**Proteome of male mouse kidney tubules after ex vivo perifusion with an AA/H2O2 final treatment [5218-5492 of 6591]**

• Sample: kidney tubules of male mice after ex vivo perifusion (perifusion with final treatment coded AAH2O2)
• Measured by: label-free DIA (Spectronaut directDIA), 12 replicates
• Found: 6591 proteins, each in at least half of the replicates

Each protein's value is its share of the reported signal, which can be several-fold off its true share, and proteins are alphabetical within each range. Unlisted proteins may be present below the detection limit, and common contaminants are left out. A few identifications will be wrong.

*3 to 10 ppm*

| Gene name | Description |
| --- | --- |
| Aatf | Protein AATF |
| Abcc10 | ATP-binding cassette sub-family C member 10 |
| Abhd17b | Alpha/beta hydrolase domain-containing protein 17B |
| Acacb | Acetyl-CoA carboxylase 2 |
| Adss1 | Adenylosuccinate synthetase isozyme 1 |
| Ahsg | Alpha-2-HS-glycoprotein |
| Alkbh3 | Alpha-ketoglutarate-dependent dioxygenase alkB homolog 3 |
| Anapc2 | Anaphase-promoting complex subunit 2 |
| Angel2 | Protein angel homolog 2 |
| Anp32e | Acidic leucine-rich nuclear phosphoprotein 32 family member E |
| Ap5z1 | AP-5 complex subunit zeta-1 |
| Aplp2 | Amyloid beta precursor like protein 2 |
| Ar | Androgen receptor |
| Arhgap35 | Rho GTPase-activating protein 35 |
| Arhgap6 | Rho GTPase-activating protein 6 |
| Arhgef17 | Rho guanine nucleotide exchange factor 17 |
| Asdurf | Asnsd1 upstream reading frame |
| Ash2l | Set1/Ash2 histone methyltransferase complex subunit ASH2 |
| Atg2a | Autophagy-related protein 2 homolog A |
| Atg2b | Autophagy-related protein 2 homolog B |
| Atp13a3 | Polyamine-transporting ATPase 13A3 |
| Blzf1 | Golgin-45 |
| Brap | BRCA1-associated protein |
| Brcc3 | Lys-63-specific deubiquitinase BRCC36 |
| Brd9 | Bromodomain-containing protein 9 |
| Bud23 | 18S rRNA (guanine-N(7))-methyltransferase |
| Ccdc91 | Coiled-coil domain-containing protein 91 |
| Cckar | Cholecystokinin receptor type A |
| Ccnt2 | Cyclin-T2 |
| Cdc42ep4 | Cdc42 effector protein 4 |
| Cdk2 | Cyclin-dependent kinase 2 |
| Cdk4 | Cyclin-dependent kinase 4 |
| Cdk7 | Cyclin-dependent kinase 7 |
| Cep68 | Centrosomal protein of 68 kDa |
| Chmp5 | Charged multivesicular body protein 5 |
| Clcnka | Chloride channel protein ClC-Ka |
| Clock | Circadian locomoter output cycles protein kaput |
| Col15a1 | Collagen alpha-1(XV) chain |
| Cpsf4 | Cleavage and polyadenylation specificity factor subunit 4 |
| Csnk1g1 | Casein kinase I isoform gamma-1 |
| Csnk1g3 | Casein kinase I isoform gamma-3 |
| Custos | Protein CUSTOS |
| Cyld | Ubiquitin carboxyl-terminal hydrolase CYLD |
| Cyp2j13 | Cytochrome P450, family 2, subfamily j, polypeptide 13 |
| Cyth2 | Cytohesin-2 |
| Dcaf5 | DDB1- and CUL4-associated factor 5 |
| Ddr1 | Epithelial discoidin domain-containing receptor 1 |
| Ddx47 | Probable ATP-dependent RNA helicase DDX47 |
| Def8 | Differentially expressed in FDCP 8 |
| Dera | Deoxyribose-phosphate aldolase |
| Dgkd | Diacylglycerol kinase delta |
| Dhdh | Trans-1,2-dihydrobenzene-1,2-diol dehydrogenase |
| Dhrsx | Polyprenol dehydrogenase |
| Dhx36 | ATP-dependent DNA/RNA helicase DHX36 |
| Dnaaf5 | Dynein axonemal assembly factor 5 |
| Dnajc1 | DnaJ homolog subfamily C member 1 |
| Dnttip2 | Deoxynucleotidyltransferase terminal-interacting protein 2 |
| Dpysl3 | Dihydropyrimidinase-related protein 3 |
| Dstyk | Dual serine/threonine and tyrosine protein kinase |
| Dtx3l | E3 ubiquitin-protein ligase DTX3L |
| Dym | Dymeclin |
| Dync2h1 | Cytoplasmic dynein 2 heavy chain 1 |
| Elmo2 | Engulfment and cell motility protein 2 |
| Enoph1 | Enolase-phosphatase E1 |
| Erbb2 | Receptor tyrosine-protein kinase erbB-2 |
| Erf | ETS domain-containing transcription factor ERF |
| Ero1b | ERO1-like protein beta |
| Evc2 | Limbin |
| Evi5l | Ecotropic viral integration site 5 like |
| Exoc3l4 | Exocyst complex component 3-like protein 4 |
| Exosc3 | Exosome complex component RRP40 |
| Exosc7 | Exosome complex exonuclease RRP42 |
| Fbh1 | F-box DNA helicase 1 |
| Fbxo4 | F-box only protein 4 |
| Fgd4 | FYVE, RhoGEF and PH domain-containing protein 4 |
| Frmd4b | FERM domain-containing protein 4B |
| Ftsj3 | pre-rRNA 2'-O-ribose RNA methyltransferase FTSJ3 |
| Fyco1 | FYVE and coiled-coil domain-containing protein 1 |
| Gatad2a | Transcriptional repressor p66 alpha |
| Gbp2 | Guanylate-binding protein 2 |
| Gdap2 | Ganglioside-induced differentiation-associated protein 2 |
| Ghr | Growth hormone receptor |
| Gja5 | Gap junction alpha-5 protein |
| Glrx2 | Glutaredoxin-2, mitochondrial |
| Grb14 | Growth factor receptor-bound protein 14 |
| Grn | Progranulin |
| Gtf2e1 | General transcription factor IIE subunit 1 |
| Gtf2h4 | General transcription factor IIH subunit 4 |
| Gtf3c5 | General transcription factor 3C polypeptide 5 |
| Gtpbp6 | Putative GTP-binding protein 6 |
| Gucy1b1 | Guanylate cyclase soluble subunit beta-1 |
| Hectd4 | HECT domain E3 ubiquitin protein ligase 4 |
| Hltf | Helicase-like transcription factor |
| Hnf1a | Hepatocyte nuclear factor 1-alpha |
| Homer1 | Homer protein homolog 1 |
| Hrc | Histidine rich calcium binding protein |
| Hsd17b7 | 3-keto-steroid reductase/17-beta-hydroxysteroid dehydrogenase 7 |
| Igha | Immunoglobulin heavy constant alpha |
| Igkv6-32 | Immunoglobulin kappa variable 6-32 |
| Ikbkg | NF-kappa-B essential modulator |
| Il10rb | Interleukin-10 receptor subunit beta |
| Il13ra1 | Interleukin-13 receptor subunit alpha-1 |
| Il17ra | Interleukin-17 receptor A |
| Imp3 | U3 small nucleolar ribonucleoprotein protein IMP3 |
| Ints1 | Integrator complex subunit 1 |
| Ints4 | Integrator complex subunit 4 |
| Ints5 | Integrator complex subunit 5 |
| Ints9 | Integrator complex subunit 9 |
| Itpr3 | Inositol 1,4,5-trisphosphate-gated calcium channel ITPR3 |
| Jmy | Junction-mediating and -regulatory protein |
| Kctd21 | BTB/POZ domain-containing protein KCTD21 |
| Kdm2a | Lysine-specific demethylase 2A |
| Kifap3 | Kinesin-associated protein 3 |
| Kifc3 | Kinesin-like protein KIFC3 |
| Kirrel1 | Kin of IRRE-like protein 1 |
| Klhdc10 | Kelch domain-containing protein 10 |
| Kmt2c | Histone-lysine N-methyltransferase 2C |
| Kptn | KICSTOR complex protein kaptin |
| Lrrc41 | Leucine-rich repeat-containing protein 41 |
| Lrrc8b | Volume-regulated anion channel subunit LRRC8B |
| Lyz1 | Lysozyme C-1 |
| Malt1 | Mucosa-associated lymphoid tissue lymphoma translocation protein 1 homolog |
| Man1a2 | Mannosyl-oligosaccharide 1,2-alpha-mannosidase IB |
| Map3k1 | Mitogen-activated protein kinase kinase kinase 1 |
| Map4k5 | Mitogen-activated protein kinase kinase kinase kinase 5 |
| Marchf6 | E3 ubiquitin-protein ligase MARCHF6 |
| Mast4 | Microtubule-associated serine/threonine-protein kinase 4 |
| Matn2 | Matrilin-2 |
| Mcmbp | Mini-chromosome maintenance complex-binding protein |
| Med14 | Mediator of RNA polymerase II transcription subunit 14 |
| Mfap1a/Mfap1b | Microfibrillar-associated protein 1A |
| Mgat5 | Alpha-1,6-mannosylglycoprotein 6-beta-N-acetylglucosaminyltransferase A |
| Mical3 | [F-actin]-monooxygenase MICAL3 |
| Mogat2 | 2-acylglycerol O-acyltransferase 2 |
| Mrpl33 | Large ribosomal subunit protein bL33m |
| mt-Nd2 | NADH-ubiquinone oxidoreductase chain 2 |
| Mta1 | Metastasis-associated protein MTA1 |
| Mterf3 | Transcription termination factor 3, mitochondrial |
| Mvk | Mevalonate kinase |
| Myo10 | Unconventional myosin-X |
| Nab1 | NGFI-A-binding protein 1 |
| Nagpa | N-acetylglucosamine-1-phosphodiester alpha-N-acetylglucosaminidase |
| Nans | N-acetylneuraminate-9-phosphate synthase |
| Nav2 | Neuron navigator 2 |
| Nbas | Neuroblastoma amplified sequence |
| Nbea | Neurobeachin |
| Nbeal2 | Neurobeachin-like protein 2 |
| Ncoa2 | Nuclear receptor coactivator 2 |
| Nek9 | Serine/threonine-protein kinase Nek9 |
| Neurl4 | Neuralized-like protein 4 |
| Nfrkb | Nuclear factor related to kappa-B-binding protein |
| Ngdn | Neuroguidin |
| Nhp2 | H/ACA ribonucleoprotein complex subunit 2 |
| Nifk | MKI67 FHA domain-interacting nucleolar phosphoprotein |
| Nkrf | NF-kappa-B-repressing factor |
| Nmt2 | Glycylpeptide N-tetradecanoyltransferase 2 |
| Nr2c2 | Nuclear receptor subfamily 2 group C member 2 |
| Nrm | Nurim |
| Nrp1 | Neuropilin-1 |
| Nt5dc3 | 5'-nucleotidase domain-containing protein 3 |
| Nt5m | 5'(3')-deoxyribonucleotidase, mitochondrial |
| Nudcd1 | NudC domain-containing protein 1 |
| Nup188 | Nucleoporin NUP188 |
| Obp1b | Odorant-binding protein 1b |
| Ogfod1 | Prolyl 3-hydroxylase OGFOD1 |
| Ogfr | Opioid growth factor receptor |
| Pacc1 | Proton-activated chloride channel |
| Pacs1 | Phosphofurin acidic cluster sorting protein 1 |
| Parp9 | Protein mono-ADP-ribosyltransferase PARP9 |
| Parvb | Beta-parvin |
| Pdlim3 | PDZ and LIM domain protein 3 |
| Peds1 | Plasmanylethanolamine desaturase 1 |
| Pgcka1 | PDCD10 and GCKIII kinases-associated protein 1 |
| Pkhd1 | Fibrocystin |
| Plcg1 | 1-phosphatidylinositol 4,5-bisphosphate phosphodiesterase gamma-1 |
| Plekhh1 | Pleckstrin homology domain-containing family H member 1 |
| Plpp6 | Polyisoprenoid diphosphate/phosphate phosphohydrolase PLPP6 |
| Pno1 | RNA-binding protein PNO1 |
| Pofut1 | GDP-fucose protein O-fucosyltransferase 1 |
| Polb | DNA polymerase beta |
| Ppfibp2 | Liprin-beta-2 |
| Ppp2r3a | 3222402P14Rik protein |
| Prkcz | Protein kinase C zeta type |
| Prmt3 | Protein arginine N-methyltransferase 3 |
| Prpf18 | Pre-mRNA-splicing factor 18 |
| Prrc2b | Protein PRRC2B |
| Psmg1 | Proteasome assembly chaperone 1 |
| Pus10 | tRNA pseudouridine synthase Pus10 |
| Q9CYI0 | Protein Njmu-R1 |
| Qpctl | Glutaminyl-peptide cyclotransferase-like protein |
| Qtrt2 | Queuine tRNA-ribosyltransferase accessory subunit 2 |
| Rab11fip1 | Rab11 family-interacting protein 1 |
| Rab28 | Ras-related protein Rab-28 |
| Rab29 | Ras-related protein Rab-7L1 |
| Rab2b | Ras-related protein Rab-2B |
| Rasip1 | Ras-interacting protein 1 |
| Rbm19 | Probable RNA-binding protein 19 |
| Rbm7 | RNA-binding protein 7 |
| Rcc1l | RCC1-like G exchanging factor-like protein |
| Retreg1 | Reticulophagy regulator 1 |
| Rhbdf1 | Inactive rhomboid protein 1 |
| Rhod | Rho-related GTP-binding protein RhoD |
| Ric8a | Chaperone Ric-8A |
| Rnf121 | E3 ubiquitin ligase Rnf121 |
| Rngtt | mRNA-capping enzyme |
| Rsrc2 | Arginine/serine-rich coiled-coil protein 2 |
| S100a16 | Protein S100-A16 |
| Sap130 | Histone deacetylase complex subunit SAP130 |
| Sar1a | Small COPII coat GTPase SAR1A |
| Sema4a | Semaphorin-4A |
| Senp7 | Sentrin-specific protease 7 |
| Shoc2 | Leucine-rich repeat protein SHOC-2 |
| Sike1 | Suppressor of IKBKE 1 |
| Sipa1l3 | Signal-induced proliferation-associated 1-like protein 3 |
| Slc25a26 | Mitochondrial S-adenosylmethionine carrier protein |
| Slc25a29 | Mitochondrial basic amino acids transporter |
| Slc2a4 | Solute carrier family 2, facilitated glucose transporter member 4 |
| Slc35e1 | Solute carrier family 35 member E1 |
| Smad5 | Mothers against decapentaplegic homolog 5 |
| Smg8 | Nonsense-mediated mRNA decay factor SMG8 |
| Sntb1 | Beta-1-syntrophin |
| Soat1 | Sterol O-acyltransferase 1 |
| Sp1 | Transcription factor Sp1 |
| Spint1 | Kunitz-type protease inhibitor 1 |
| Sptb | Spectrin beta chain, erythrocytic |
| Srcin1 | SRC kinase signaling inhibitor 1 |
| Ss18 | Protein SSXT |
| Stambp | STAM-binding protein |
| Stk16 | Serine/threonine-protein kinase 16 |
| Stk39 | STE20/SPS1-related proline-alanine-rich protein kinase |
| Stn1 | CST complex subunit STN1 |
| Stx16 | Syntaxin-16 |
| Sugp1 | SURP and G-patch domain-containing protein 1 |
| Sult1a1 | Sulfotransferase 1A1 |
| Svil | Supervillin |
| Syf2 | Pre-mRNA-splicing factor SYF2 |
| Szrd1 | SUZ RNA-binding domain-containing |
| Tatdn1 | Deoxyribonuclease TATDN1 |
| Tbc1d15 | TBC1 domain family member 15 |
| Tbl3 | Transducin beta-like protein 3 |
| Tgtp2/Tgtp1 | T-cell-specific guanine nucleotide triphosphate-binding protein 2 |
| Tmcc3 | Transmembrane and coiled-coil domain protein 3 |
| Tmco3 | Transmembrane and coiled-coil domain-containing protein 3 |
| Tmf1 | TATA element modulatory factor |
| Tnc | Tenascin |
| Tnfaip1 | BTB/POZ domain-containing adapter for CUL3-mediated RhoA degradation protein 2 |
| Tprkb | EKC/KEOPS complex subunit Tprkb |
| Trappc10 | Trafficking protein particle complex subunit 10 |
| Trub2 | Pseudouridylate synthase TRUB2, mitochondrial |
| Ttc21b | Tetratricopeptide repeat protein 21B |
| Txndc9 | Thioredoxin domain-containing protein 9 |
| Ubac1 | Ubiquitin-associated domain-containing protein 1 |
| Ubap1 | Ubiquitin-associated protein 1 |
| Ubfd1 | Ubiquitin domain-containing protein UBFD1 |
| Usf2 | Upstream stimulatory factor 2 |
| Usp30 | Ubiquitin carboxyl-terminal hydrolase 30 |
| Virma | Protein virilizer homolog |
| Vps13b | Intermembrane lipid transfer protein VPS13B |
| Wdr3 | WD repeat-containing protein 3 |
| Wdr33 | pre-mRNA 3' end processing protein WDR33 |
| Wdr36 | WD repeat domain 36 |
| Wdr44 | WD repeat-containing protein 44 |
| Wdr7 | WD repeat-containing protein 7 |
| Wrnip1 | ATPase WRNIP1 |
| Xpc | DNA repair protein complementing XP-C cells homolog |
| Yap1 | Transcriptional coactivator YAP1 |
| Ybx3 | Y-box-binding protein 3 |
| Zbtb7a | Zinc finger and BTB domain-containing protein 7A |
| Zc3h4 | Zinc finger CCCH domain-containing protein 4 |
| Zdhhc13 | Palmitoyltransferase ZDHHC13 |
| Zfand2b | AN1-type zinc finger protein 2B |
| Zkscan1 | Zinc finger protein with KRAB and SCAN domains 1 |
| Zmynd11 | Zinc finger MYND domain-containing protein 11 |
| Znf787 | Zinc finger protein 787 |
| Znrf2 | E3 ubiquitin-protein ligase ZNRF2 |